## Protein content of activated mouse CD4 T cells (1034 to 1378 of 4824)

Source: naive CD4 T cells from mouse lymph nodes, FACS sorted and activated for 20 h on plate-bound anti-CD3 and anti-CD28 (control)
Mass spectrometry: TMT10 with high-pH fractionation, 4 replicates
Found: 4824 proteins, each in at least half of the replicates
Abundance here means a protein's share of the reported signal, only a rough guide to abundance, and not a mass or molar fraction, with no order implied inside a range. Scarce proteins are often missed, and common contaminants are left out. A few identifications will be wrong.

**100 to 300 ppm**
Aacs [Q9D2R0]
Abcf3 [Q8K268]
Acadl [P51174]
Acads [Q07417]
Acap2 [Q6ZQK5]
Acsl4 [Q9QUJ7]
Acss2 [Q9QXG4]
Adprh [P54923]
Agps [Q8C0I1]
Aimp2 [Q8R010]
Akap9 [Q70FJ1]
Akr1b1 [P45376]
Akt2 [Q60823]
Aldh4a1 [Q8CHT0]
Ankfy1 [Q810B6]
Ankrd52 [Q8BTI7]
Ap2a2 [P17427]
Ap2m1 [P84091]
Api5 [O35841]
Apmap [Q9D7N9]
Arhgdib [Q61599]
Arih1 [Q9Z1K5]
Arpc1b [Q9WV32]
Asl [Q91YI0]
Atad5 [Q4QY64]
Atp13a1 [Q9EPE9]
Atp2a2 [O55143]
Atrx [Q61687]
Atxn10 [P28658]
Bach2 [P97303]
Blmh [Q8R016]
Brd4 [Q9ESU6]
Capn2 [O08529]
Card11 [Q8CIS0]
Cars1 [Q9ER72]
Cblb [Q3TTA7]
Ccdc9 [Q8VC31]
Cd4 [P06332]
Cdca7l [Q922M5]
Cdv3 [Q4VAA2]
Chd2 [E9PZM4]
Cherp [Q8CGZ0]
Clptm1 [Q8VBZ3]
Cmpk2 [Q3U5Q7]
Cnp [P16330]
Cops3 [O88543]
Cpne1 [Q8C166]
Cpsf7 [Q8BTV2]
Crocc [Q8CJ40]
Cryl1 [Q99KP3]
Csnk1a1 [Q8BK63]
Csnk2a2 [O54833]
Ctcf [Q61164]
Ctr9 [Q62018]
Ctu2 [Q3U308]
Cul1 [Q9WTX6]
Cul4a [Q3TCH7]
Cul5 [Q9D5V5]
Cyb5r3 [Q9DCN2]
Cyth1 [Q9QX11]
Dad1 [P61804]
Dctn2 [Q99KJ8]
Ddost [O54734]
Ddx51 [Q6P9R1]
Dennd4b [Q3U1Y4]
Dhx36 [Q8VHK9]
Dhx8 [A2A4P0]
Diaph1 [O08808]
Dis3l [Q8C0S1]
Dnaja2 [Q9QYJ0]
Dnaja3 [Q99M87]
Dnajb11 [Q99KV1]
Dnajc9 [Q91WN1]
Dpf2 [Q61103]
Dpm1 [O70152]
Drg1 [P32233]
Ecpas [Q6PDI5]
Edc3 [Q8K2D3]
Ehd3 [Q9QXY6]
Ehmt2 [Q9Z148]
Eif4e [P63073]
Eif5a [P63242]
Eif6 [O55135]
Elp3 [Q9CZX0]
Emg1 [O35130]
Ep400 [Q8CHI8]
Epb41 [P48193]
Eps15l1 [Q60902]
Ergic3 [Q9CQE7]
Ero1a [Q8R180]
Erp44 [Q9D1Q6]
Etfdh [Q921G7]
Evl [P70429]
Exosc9 [Q9JHI7]
FAM120A [Q6A0A9]
Fbxw11/Btrc [Q5SRY7]
Fh [P97807]
Fhod1 [Q6P9Q4]
Fkbp5 [Q64378]
Foxk1 [P42128]
Gabpa [Q00422]
Gimap1 [P70224]
Gls [D3Z7P3]
Gnb2 [P62880]
Gnl3 [Q8CI11]
Gphn [Q8BUV3]
Grb2 [Q60631]
Grk6 [O70293]
Gspt1 [Q8R050]
Gtpbp1 [O08582]
Gusb [P12265]
Gvin1 [Q80SU7]
H2-T23 [P06339]
Hdac7 [Q8C2B3]
Hells [Q60848]
Hook3 [Q8BUK6]
Hsd17b10 [O08756]
Ik [Q9Z1M8]
Imp4 [Q8VHZ7]
Ino80 [Q6ZPV2]
Inpp5b [Q8K337]
IntS13 [Q8QZV7]
Ints4 [Q8CIM8]
Ipo11 [Q8K2V6]
Ipo9 [Q91YE6]
Iqgap2 [Q3UQ44]
Irag2 [Q60664]
Ivns1abp [Q920Q8]
Iws1 [Q8C1D8]
Jak1 [P52332]
Kdm3a [Q6PCM1]
Kifc1 [Q9QWT9]
Klhdc4 [Q921I2]
Kpna1 [Q60960]
Kpna4 [O35343]
Larp7 [Q05CL8]
Lck [P06240]
Lgals9 [O08573]
Limd2 [Q8BGB5]
Lman2 [Q9DBH5]
Lrrfip1 [Q3UZ39]
Lsm14a [Q8K2F8]
Lss [Q8BLN5]
Map1s [Q8C052]
Mcl1 [P97287]
Mdp1 [Q9D967]
Metap2 [O08663]
Mia3 [Q8BI84]
Mkln1 [O89050]
Mms19 [Q9D071]
Mogat1 [Q91ZV4]
Mon2 [Q80TL7]
Morc2a [Q69ZX6]
Morc3 [F7BJB9]
Mrpl37 [Q921S7]
Mrps30 [Q9D0G0]
Mrps5 [Q99N87]
Mrps9 [Q9D7N3]
Mvp [Q9EQK5]
Nampt [Q99KQ4]
Ncapd2 [Q8K2Z4]
Ndufaf1 [Q9CWX2]
Ndufs3 [Q9DCT2]
Nefh [P19246]
Nherf1 [P70441]
Nifk [Q91VE6]
Nme2/Nme1 [Q01768]
Nob1 [Q8BW10]
Nol8 [Q3UHX0]
Nop2 [Q922K7]
Nosip [Q9D6T0]
Npm3 [Q9CPP0]
Nsun5 [Q8K4F6]
Nt5c [Q9JM14]
Nub1 [P54729]
Nufip1 [Q9QXX8]
Nup160 [Q9Z0W3]
Nup43 [P59235]
Nup54 [Q8BTS4]
Orc1 [Q9Z1N2]
Pacs1 [Q8K212]
Pacsin1 [Q61644]
Pacsin2 [Q9WVE8]
Pafah1b1 [P63005]
Paip1 [Q8VE62]
Parg [O88622]
Parp1 [P11103]
Pcif1 [P59114]
Pck2 [Q8BH04]
Pdcd4 [Q61823]
Pdk1 [Q8BFP9]
Pdlim5 [Q8CI51]
Pds5b [Q4VA53]
Pelp1 [Q9DBD5]
Pgam1 [Q9DBJ1]
Pgam5 [Q8BX10]
Phf6 [Q9D4J7]
Pigs [Q6PD26]
Pik3cd [O35904]
Pik3r1 [P26450]
Pik3r4 [Q8VD65]
Pip4k2b [Q80XI4]
Pkn1 [P70268]
Pmpcb [Q9CXT8]
Pola1 [P33609]
Polr2e [Q80UW8]
Polr2h [Q923G2]
Ppan [Q91YU8]
Ppip5k2 [Q6ZQB6]
Ppp1r12a [Q9DBR7]
Ppp1r18 [Q8BQ30]
Ppp1r9b [Q6R891]
Ppp2r2a [Q6P1F6]
Ppp4c [P97470]
Ppp6c [Q9CQR6]
Prkcq [Q02111]
Prmt5 [Q8CIG8]
Prmt7 [Q922X9]
Prpf31 [Q8CCF0]
Prpf38a [Q4FK66]
Prpf4 [Q9DAW6]
Prpf40a [Q9R1C7]
Psma2 [P49722]
Psma5 [Q9Z2U1]
Psmb10 [O35955]
Psmb4 [P99026]
Psme3ip1 [Q91WE2]
Psmg2 [Q9EST4]
Ptbp1 [P17225]
Ptbp3 [Q8BHD7]
Pum3 [Q8BKS9]
Pycard [Q9EPB4]
Pyhin1/Ifi214 [Q8BV49]
Pym1 [Q8CHP5]
Rab18 [P35293]
Rab5c [P35278]
Rabggta [Q9JHK4]
Ranbp3 [Q9CT10]
Ranbp9 [P69566]
Rbbp4 [Q60972]
Rbm26 [Q6NZN0]
Rbm42 [Q91V81]
Rbm7 [Q9CQT2]
Rcsd1 [Q3UZA1]
Rfc1 [P35601]
Rhog [P84096]
Rigi [Q6Q899]
Ripk1 [Q60855]
Rlim [Q9WTV7]
Rngtt [O55236]
Rnpep [Q8VCT3]
Rpa1 [Q8VEE4]
Rpap3 [Q9D706]
Rpl10a [P53026]
Rpl11 [Q9CXW4]
Rpl23 [P62830]
Rpl30 [P62889]
Rpl31 [P62900]
Rpn2 [Q9DBG6]
Rpp30 [O88796]
Rpsa [P14206]
Rras2 [P62071]
Rsbn1 [Q80T69]
Rsrc2 [A2RTL5]
RtcA [Q9D7H3]
Rtcb [Q99LF4]
Rufy1 [Q8BIJ7]
Rwdd4 [Q9CPR1]
Scrn2 [Q8VCA8]
Sde2 [Q8K1J5]
Sec23a [Q01405]
Septin11 [Q8C1B7]
Sf1 [Q64213]
Sf3a3 [Q9D554]
Sh3bp1 [P55194]
Sik3 [Q6P4S6]
Sipa1 [P46062]
Slc3a2 [P10852]
Smarcc1 [P97496]
Smg6 [P61406]
Snrpb/Snrpn [P27048]
Snrpd1 [P62315]
Snrpg [P62309]
Snx2 [Q9CWK8]
Spout1 [Q3UHX9]
Spr [Q64105]
Srrm1 [Q52KI8]
Srsf3 [P84104]
Stim2 [P83093]
Stk24 [Q99KH8]
Stoml2 [Q99JB2]
Strip1 [Q8C079]
Stt3b [Q3TDQ1]
Stub1 [Q9WUD1]
Stxbp2 [Q64324]
Sugt1 [Q9CX34]
Surf4 [Q64310]
Tbc1d10c [Q8C9V1]
Tbcc [Q8VCN9]
Tbrg4 [Q91YM4]
Thoc1 [Q8R3N6]
Timeless [Q9R1X4]
Timm44 [O35857]
Tm9sf4 [Q8BH24]
Top2a [Q01320]
Tp53bp1 [P70399]
Trnt1 [Q8K1J6]
Tsc2 [Q61037]
Tuba4a [P68368]
Tut1 [Q8R3F9]
Txnrd1 [Q9JMH6]
Ube2k [P61087]
Ube2m [P61082]
Ube2o [Q6ZPJ3]
Ube2v1/Ube2v2 [Q9CZY3]
Ube3c [Q80U95]
Ubr2 [Q6WKZ8]
Uchl5 [Q9WUP7]
Usp15 [Q8R5H1]
Usp39 [Q3TIX9]
Usp47 [Q8BY87]
Utp15 [Q8C7V3]
Vps36 [Q91XD6]
Wapl [Q65Z40]
Was [P70315]
Wasf2 [Q8BH43]
Wbp11 [Q923D5]
Wdhd1 [P59328]
Wdr18 [Q4VBE8]
Wdr26 [Q8C6G8]
Wdr33 [Q8K4P0]
Wdr6 [Q99ME2]
Wdr75 [Q3U821]
Wdr77 [Q99J09]
Wnk1 [P83741]
Zbtb1 [Q91VL9]
Zc3h13 [E9Q784]
Zc3h14 [Q8BJ05]
Zc3h18 [Q0P678]
Zfr [O88532]
Znf106 [O88466]
Znf326 [O88291]
Znf638 [Q61464]
Zranb2 [Q9R020]
Zzef1 [Q5SSH7]